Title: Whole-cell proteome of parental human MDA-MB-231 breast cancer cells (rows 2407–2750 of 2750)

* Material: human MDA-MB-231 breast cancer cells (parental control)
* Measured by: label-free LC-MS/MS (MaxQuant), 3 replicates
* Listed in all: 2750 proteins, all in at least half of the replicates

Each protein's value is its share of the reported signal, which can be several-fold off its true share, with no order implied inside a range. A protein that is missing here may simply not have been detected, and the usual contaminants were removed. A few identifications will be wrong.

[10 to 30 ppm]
* AAAS (Aladin)
* ACAA1 (3-ketoacyl-CoA thiolase, peroxisomal)
* ACOX1 (Peroxisomal acyl-coenzyme A oxidase 1)
* ACTR10 (Actin-related protein 10)
* AP3D1 (AP-3 complex subunit delta-1)
* ARMC1 (Armadillo repeat-containing protein 1)
* ASF1B (Histone chaperone ASF1B)
* ATP6V0A2 (V-type proton ATPase 116 kDa subunit a 2)
* BCAP29 (B-cell receptor-associated protein 29)
* BPNT2 (Golgi-resident adenosine 3',5'-bisphosphate 3'-phosphatase)
* BRCC3 (Lys-63-specific deubiquitinase BRCC36)
* BRD2 (Bromodomain-containing protein 2)
* C11orf54 (Ester hydrolase C11orf54)
* C5orf22 (UPF0489 protein C5orf22)
* CALB2 (Calretinin)
* CALCOCO2 (Calcium-binding and coiled-coil domain-containing protein 2)
* CD2BP2 (CD2 antigen cytoplasmic tail-binding protein 2)
* CD46 (Membrane cofactor protein)
* CEP55 (Centrosomal protein of 55 kDa)
* CETN2 (Centrin-2)
* CHAMP1 (Chromosome alignment-maintaining phosphoprotein 1)
* CHCHD4 (Mitochondrial intermembrane space import and assembly protein 40)
* CHID1 (Chitinase domain-containing protein 1)
* CHMP2B (Charged multivesicular body protein 2b)
* CMSS1 (Protein CMSS1)
* COASY (Bifunctional coenzyme A synthase)
* COPS7A (COP9 signalosome complex subunit 7a)
* CPD (Carboxypeptidase D)
* CPSF2 (Cleavage and polyadenylation specificity factor subunit 2)
* CSNK1D/CSNK1E (Casein kinase I isoform delta)
* CTCF (Transcriptional repressor CTCF)
* CUL1 (Cullin-1)
* CUL5 (Cullin-5)
* DDRGK1 (DDRGK domain-containing protein 1)
* DDX52 (Probable ATP-dependent RNA helicase DDX52)
* DEGS1 (Sphingolipid delta(4)-desaturase DES1)
* DNAJC10 (DnaJ homolog subfamily C member 10)
* DNAJC13 (DnaJ homolog subfamily C member 13)
* DNPEP (Aspartyl aminopeptidase)
* ECI1 (Enoyl-CoA delta isomerase 1, mitochondrial)
* ELP3 (Elongator complex protein 3)
* EMC3 (ER membrane protein complex subunit 3)
* EPS15 (Epidermal growth factor receptor substrate 15)
* ERLEC1 (Endoplasmic reticulum lectin 1)
* ESAM (Endothelial cell-selective adhesion molecule)
* FNDC3B (Fibronectin type III domain-containing protein 3B)
* FNTA (Protein farnesyltransferase/geranylgeranyltransferase type-1 subunit alpha)
* FTSJ1 (tRNA (cytidine(32)/guanosine(34)-2'-O)-methyltransferase)
* GALNT2 (Polypeptide N-acetylgalactosaminyltransferase 2)
* GATAD2A (Transcriptional repressor p66-alpha)
* GFPT2 (Glutamine--fructose-6-phosphate aminotransferase [isomerizing] 2)
* GOLIM4 (Golgi integral membrane protein 4)
* GON7 (EKC/KEOPS complex subunit GON7)
* GTF2E1 (General transcription factor IIE subunit 1)
* HBS1L (HBS1-like protein)
* HECTD1 (E3 ubiquitin-protein ligase HECTD1)
* HLA-DRA (HLA class II histocompatibility antigen, DR alpha chain)
* HMGN5 (High mobility group nucleosome-binding domain-containing protein 5)
* HYI (Putative hydroxypyruvate isomerase)
* IDH2 (Isocitrate dehydrogenase [NADP], mitochondrial)
* INTS3 (Integrator complex subunit 3)
* IST1 (IST1 homolog)
* ISY1 (Pre-mRNA-splicing factor ISY1 homolog)
* ITM2B (Integral membrane protein 2B)
* KPNA1 (Importin subunit alpha-5)
* LARP7 (La-related protein 7)
* LCLAT1 (Lysocardiolipin acyltransferase 1)
* LPP (Lipoma-preferred partner)
* MAFF (Transcription factor MafF)
* MAP4K5 (Mitogen-activated protein kinase kinase kinase kinase 5)
* MAPK3 (Mitogen-activated protein kinase 3)
* MAPRE2 (Microtubule-associated protein RP/EB family member 2)
* MARCKSL1 (MARCKS-related protein)
* MCAM (Cell surface glycoprotein MUC18)
* MCU (Calcium uniporter protein, mitochondrial)
* MDN1 (Midasin)
* ME2 (NAD-dependent malic enzyme, mitochondrial)
* MGST3 (Glutathione S-transferase 3, mitochondrial)
* MOCS2 (Molybdopterin synthase catalytic subunit)
* MRFAP1 (MORF4 family-associated protein 1)
* MRGBP (MRG/MORF4L-binding protein)
* MRPL13 (Large ribosomal subunit protein uL13m)
* MRPL28 (Large ribosomal subunit protein bL28m)
* MRPS17 (Small ribosomal subunit protein uS17m)
* MRPS25 (Small ribosomal subunit protein mS25)
* MRPS35 (Small ribosomal subunit protein mS35)
* MRPS9 (Small ribosomal subunit protein uS9m)
* MT-ND4 (NADH-ubiquinone oxidoreductase chain 4)
* MTCL1 (Microtubule cross-linking factor 1)
* MTX1 (Metaxin-1)
* MTX2 (Metaxin-2)
* MVB12A (Multivesicular body subunit 12A)
* NDUFAF4 (NADH dehydrogenase [ubiquinone] 1 alpha subcomplex assembly factor 4)
* NDUFB1 (NADH dehydrogenase [ubiquinone] 1 beta subcomplex subunit 1)
* NECAP2 (Adaptin ear-binding coat-associated protein 2)
* NELFE (Negative elongation factor E)
* NENF (Neudesin)
* NIBAN1 (Protein Niban 1)
* NIT1 (Deaminated glutathione amidase)
* NOB1 (RNA-binding protein NOB1)
* NRM (Nurim)
* NSUN5 (28S rRNA (cytosine-C(5))-methyltransferase)
* NUBP2 (Cytosolic Fe-S cluster assembly factor NUBP2)
* NUDT9 (ADP-ribose pyrophosphatase, mitochondrial)
* NUF2 (Kinetochore protein Nuf2)
* OXA1L (Mitochondrial inner membrane protein OXA1L)
* PACSIN3 (Protein kinase C and casein kinase substrate in neurons protein 3)
* PALS2 (Protein PALS2)
* PELO (Protein pelota homolog)
* PEX3 (Peroxisomal biogenesis factor 3)
* PHC2 (Polyhomeotic-like protein 2)
* PIGT (GPI-anchor transamidase component PIGT)
* PKN1 (Serine/threonine-protein kinase N1)
* PLPBP (Pyridoxal phosphate homeostasis protein)
* PM20D2 (Xaa-Arg dipeptidase)
* PMPCB (Mitochondrial-processing peptidase subunit beta)
* POLR1F (DNA-directed RNA polymerase I subunit RPA43)
* PPM1A (Protein phosphatase 1A)
* PPP1R11 (E3 ubiquitin-protein ligase PPP1R11)
* PPP1R13L (RelA-associated inhibitor)
* PREB (Guanine nucleotide-exchange factor SEC12)
* PRP4K (Serine/threonine-protein kinase PRP4 homolog)
* PTPN12 (Tyrosine-protein phosphatase non-receptor type 12)
* PUS1 (Pseudouridylate synthase 1 homolog)
* QSOX2 (Sulfhydryl oxidase 2)
* RAB31 (Ras-related protein Rab-31)
* RAB32 (Ras-related protein Rab-32)
* RAB3GAP2 (Rab3 GTPase-activating protein non-catalytic subunit)
* RAB8B (Ras-related protein Rab-8B)
* RACGAP1 (Rac GTPase-activating protein 1)
* RAD50 (DNA repair protein RAD50)
* RBM15 (RNA-binding protein 15)
* RBM27 (RNA-binding protein 27)
* RBMXL1 (RNA binding motif protein, X-linked-like-1)
* RBPJ (Recombining binding protein suppressor of hairless)
* RNASEH2C (Ribonuclease H2 subunit C)
* RRP1 (Ribosomal RNA processing protein 1 homolog A)
* RRP8 (Ribosomal RNA-processing protein 8)
* RTF1 (RNA polymerase-associated protein RTF1 homolog)
* SAP30BP (SAP30-binding protein)
* SBNO1 (Protein strawberry notch homolog 1)
* SCAF11 (Protein SCAF11)
* SCAF4 (SR-related and CTD-associated factor 4)
* SCAMP2 (Secretory carrier-associated membrane protein 2)
* SGPP1 (Sphingosine-1-phosphate phosphatase 1)
* SLC25A4 (ADP/ATP translocase 1)
* SLC29A1 (Equilibrative nucleoside transporter 1)
* SLC4A1AP (Kanadaptin)
* SNX12 (Sorting nexin-12)
* SNX9 (Sorting nexin-9)
* SRSF4 (Serine/arginine-rich splicing factor 4)
* STRN (Striatin)
* STX12 (Syntaxin-12)
* STXBP2 (Syntaxin-binding protein 2)
* SUPV3L1 (ATP-dependent RNA helicase SUPV3L1, mitochondrial)
* SYVN1 (E3 ubiquitin-protein ligase synoviolin)
* TEX264 (Testis-expressed protein 264)
* TFIP11 (Tuftelin-interacting protein 11)
* THOC1 (THO complex subunit 1)
* THOC2 (THO complex subunit 2)
* TMEM106B (Transmembrane protein 106B)
* TMEM70 (Transmembrane protein 70, mitochondrial)
* TMTC3 (Protein O-mannosyl-transferase TMTC3)
* TOLLIP (Toll-interacting protein)
* TOP2B (DNA topoisomerase 2-beta)
* TPBG (Trophoblast glycoprotein)
* TRMT1 (tRNA (guanine(26)-N(2))-dimethyltransferase)
* TSSC4 (U5 small nuclear ribonucleoprotein TSSC4)
* TST (Thiosulfate sulfurtransferase)
* TUBB2A (Tubulin beta-2A chain)
* UBE2G2 (Ubiquitin-conjugating enzyme E2 G2)
* UBE2Q1 (Ubiquitin-conjugating enzyme E2 Q1)
* UBE2R2 (Ubiquitin-conjugating enzyme E2 R2)
* UBE2S (Ubiquitin-conjugating enzyme E2 S)
* UBQLN2 (Ubiquilin-2)
* UBR5 (E3 ubiquitin-protein ligase UBR5)
* UCK2 (Uridine-cytidine kinase 2)
* UFL1 (E3 UFM1-protein ligase 1)
* URM1 (Ubiquitin-related modifier 1)
* USP47 (Ubiquitin carboxyl-terminal hydrolase 47)
* UTP23 (rRNA-processing protein UTP23 homolog)
* VPS25 (Vacuolar protein-sorting-associated protein 25)
* VPS45 (Vacuolar protein sorting-associated protein 45)
* WASHC2C/WASHC2A (WASH complex subunit 2C)
* WDFY1 (WD repeat and FYVE domain-containing protein 1)
* WDR26 (WD repeat-containing protein 26)
* WNK1 (Serine/threonine-protein kinase WNK1)
* WTAP (Pre-mRNA-splicing regulator WTAP)
* YARS2 (Tyrosine--tRNA ligase, mitochondrial)
* YY1 (Transcriptional repressor protein YY1)
* ZC3H11A (Zinc finger CCCH domain-containing protein 11A)
* ZCCHC8 (Zinc finger CCHC domain-containing protein 8)

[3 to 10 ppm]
* AACS (Acetoacetyl-CoA synthetase)
* AAR2 (Protein AAR2 homolog)
* ACSF2 (Medium-chain acyl-CoA ligase ACSF2, mitochondrial)
* ACY1 (Aminoacylase-1)
* AGPAT5 (1-acyl-sn-glycerol-3-phosphate acyltransferase epsilon)
* AGR2 (Anterior gradient protein 2 homolog)
* ALKBH5 (RNA demethylase ALKBH5)
* ANKRD13A (Ankyrin repeat domain-containing protein 13A)
* APBB1IP (Amyloid beta A4 precursor protein-binding family B member 1-interacting protein)
* APPL2 (DCC-interacting protein 13-beta)
* ARFGEF2 (Brefeldin A-inhibited guanine nucleotide-exchange protein 2)
* ARHGEF28 (Rho guanine nucleotide exchange factor 28)
* ARIH1 (E3 ubiquitin-protein ligase ARIH1)
* ATE1 (Arginyl-tRNA--protein transferase 1)
* AUP1 (Lipid droplet-regulating VLDL assembly factor AUP1)
* AURKA (Aurora kinase A)
* BCL10 (B-cell lymphoma/leukemia 10)
* BOLA3 (BolA-like protein 3)
* BRAT1 (Integrator complex assembly factor BRAT1)
* CC2D1A (Coiled-coil and C2 domain-containing protein 1A)
* CCNH (Cyclin-H)
* CCS (Copper chaperone for superoxide dismutase)
* CDK5RAP3 (CDK5 regulatory subunit-associated protein 3)
* CDK9 (Cyclin-dependent kinase 9)
* CHAC2 (Glutathione-specific gamma-glutamylcyclotransferase 2)
* CIT (Citron Rho-interacting kinase)
* CNOT10 (CCR4-NOT transcription complex subunit 10)
* CNOT7 (CCR4-NOT transcription complex subunit 7)
* CTSA (Lysosomal protective protein)
* CUSTOS (Protein CUSTOS)
* DAG1 (Dystroglycan 1)
* DAGLB (Diacylglycerol lipase-beta)
* DERA (Deoxyribose-phosphate aldolase)
* DIAPH3 (Protein diaphanous homolog 3)
* DNAAF10 (Dynein axonemal assembly factor 10)
* DNTTIP1 (Deoxynucleotidyltransferase terminal-interacting protein 1)
* DRG2 (Developmentally-regulated GTP-binding protein 2)
* DUSP3 (Dual specificity protein phosphatase 3)
* EIPR1 (EARP and GARP complex-interacting protein 1)
* ENAH (Protein enabled homolog)
* ERGIC3 (Endoplasmic reticulum-Golgi intermediate compartment protein 3)
* EXOC2 (Exocyst complex component 2)
* EXOC4 (Exocyst complex component 4)
* EXOC5 (Exocyst complex component 5)
* FAHD1 (Oxaloacetate tautomerase FAHD1, mitochondrial)
* FCF1 (rRNA-processing protein FCF1 homolog)
* FHL1 (Four and a half LIM domains protein 1)
* GABARAPL2 (Gamma-aminobutyric acid receptor-associated protein-like 2)
* GLMN (Glomulin)
* GMDS (GDP-mannose 4,6 dehydratase)
* GOLPH3L (Golgi phosphoprotein 3-like)
* GRN (Progranulin)
* GSK3A (Glycogen synthase kinase-3 alpha)
* GTF2H2C/GTF2H2 (General transcription factor IIH subunit 2-like protein)
* GTPBP10 (GTP-binding protein 10)
* HERC5 (E3 ISG15--protein ligase HERC5)
* HIKESHI (Protein Hikeshi)
* HMCES (Abasic site processing protein HMCES)
* HS1BP3 (HCLS1-binding protein 3)
* ICMT (Protein-S-isoprenylcysteine O-methyltransferase)
* IPO11 (Importin-11)
* IPO8 (Importin-8)
* IRGQ (Immunity-related GTPase family Q protein)
* ISOC2 (Isochorismatase domain-containing protein 2)
* JAK1 (Tyrosine-protein kinase JAK1)
* KCTD12 (BTB/POZ domain-containing protein KCTD12)
* KGD4 (Alpha-ketoglutarate dehydrogenase component 4)
* KIF15 (Kinesin-like protein KIF15)
* LAMTOR5 (Ragulator complex protein LAMTOR5)
* LEO1 (RNA polymerase-associated protein LEO1)
* LMAN2L (VIP36-like protein)
* LNPK (Endoplasmic reticulum junction formation protein lunapark)
* MAP2K3 (Dual specificity mitogen-activated protein kinase kinase 3)
* MAP2K4 (Dual specificity mitogen-activated protein kinase kinase 4)
* MAP3K20 (Mitogen-activated protein kinase kinase kinase 20)
* MARCHF5 (E3 ubiquitin-protein ligase MARCHF5)
* MFF (Mitochondrial fission factor)
* MGLL (Monoglyceride lipase)
* MINPP1 (Multiple inositol polyphosphate phosphatase 1)
* MRPL17 (Large ribosomal subunit protein bL17m)
* MRPL27 (Large ribosomal subunit protein bL27m)
* MRPL41 (Large ribosomal subunit protein mL41)
* NAA20 (N-alpha-acetyltransferase 20)
* NADK2 (NAD kinase 2, mitochondrial)
* NDC80 (Kinetochore protein NDC80 homolog)
* NDUFB3 (NADH dehydrogenase [ubiquinone] 1 beta subcomplex subunit 3)
* NDUFB8 (NADH dehydrogenase [ubiquinone] 1 beta subcomplex subunit 8, mitochondrial)
* NDUFS4 (NADH dehydrogenase [ubiquinone] iron-sulfur protein 4, mitochondrial)
* NEDD1 (Protein NEDD1)
* NEDD4 (E3 ubiquitin-protein ligase NEDD4)
* NOM1 (Nucleolar MIF4G domain-containing protein 1)
* NOP53 (Ribosome biogenesis protein NOP53)
* NOTCH2 (Neurogenic locus notch homolog protein 2)
* NUDT15 (Nucleotide triphosphate diphosphatase NUDT15)
* NUSAP1 (Nucleolar and spindle-associated protein 1)
* OSBPL11 (Oxysterol-binding protein-related protein 11)
* OSBPL9 (Oxysterol-binding protein-related protein 9)
* PALLD (Palladin)
* PARP4 (Protein mono-ADP-ribosyltransferase PARP4)
* PDP1 ([Pyruvate dehydrogenase [acetyl-transferring]]-phosphatase 1, mitochondrial)
* PI4K2A (Phosphatidylinositol 4-kinase type 2-alpha)
* PIGK (GPI-anchor transamidase)
* PITRM1 (Presequence protease, mitochondrial)
* PLIN2 (Perilipin-2)
* PNPLA6 (Patatin-like phospholipase domain-containing protein 6)
* POLD3 (DNA polymerase delta subunit 3)
* POLDIP2 (Polymerase delta-interacting protein 2)
* PPFIBP1 (Liprin-beta-1)
* PPP2R5C (Serine/threonine-protein phosphatase 2A 56 kDa regulatory subunit gamma isoform)
* PRIM2 (DNA primase large subunit)
* PRKAB1 (5'-AMP-activated protein kinase subunit beta-1)
* RBBP5 (Retinoblastoma-binding protein 5)
* RBMS1 (RNA-binding motif, single-stranded-interacting protein 1)
* RDH14 (Retinol dehydrogenase 14)
* RFC1 (Replication factor C subunit 1)
* RMDN1 (Regulator of microtubule dynamics protein 1)
* RNF149 (E3 ubiquitin-protein ligase RNF149)
* RPRD2 (Regulation of nuclear pre-mRNA domain-containing protein 2)
* RRAGC/RRAGD (Ras-related GTP-binding protein C)
* SDF2L1 (Stromal cell-derived factor 2-like protein 1)
* SEC24A (Protein transport protein Sec24A)
* SEC24B (Protein transport protein Sec24B)
* SERPINB8 (Serpin B8)
* SH3GLB2 (Endophilin-B2)
* SLC25A12 (Electrogenic aspartate/glutamate antiporter SLC25A12, mitochondrial)
* SNAP29 (Synaptosomal-associated protein 29)
* SNTB2 (Beta-2-syntrophin)
* SNX4 (Sorting nexin-4)
* SPAG7 (Sperm-associated antigen 7)
* SPC24 (Kinetochore protein Spc24)
* SSU72 (RNA polymerase II subunit A C-terminal domain phosphatase SSU72)
* STK24 (Serine/threonine-protein kinase 24)
* STX5 (Syntaxin-5)
* STX6 (Syntaxin-6)
* TFCP2 (Alpha-globin transcription factor CP2)
* THOC7 (THO complex subunit 7)
* TIA1 (Cytotoxic granule associated RNA binding protein TIA1)
* TMEM126A (Transmembrane protein 126A)
* TMEM245 (Transmembrane protein 245)
* TOX4 (TOX high mobility group box family member 4)
* TP53BP1 (TP53-binding protein 1)
* TRAM2 (Translocating chain-associated membrane protein 2)
* TRAPPC3 (Trafficking protein particle complex subunit 3)
* TRIM26 (Tripartite motif-containing protein 26)
* TSPAN6 (Tetraspanin-6)
* TUBGCP2 (Gamma-tubulin complex component 2)
* UACA (Uveal autoantigen with coiled-coil domains and ankyrin repeats)
* UBR2 (E3 ubiquitin-protein ligase UBR2)
* UFSP2 (Ufm1-specific protease 2)
* USP24 (Ubiquitin carboxyl-terminal hydrolase 24)
* VTI1A (Vesicle transport through interaction with t-SNAREs homolog 1A)
* WASHC4 (WASH complex subunit 4)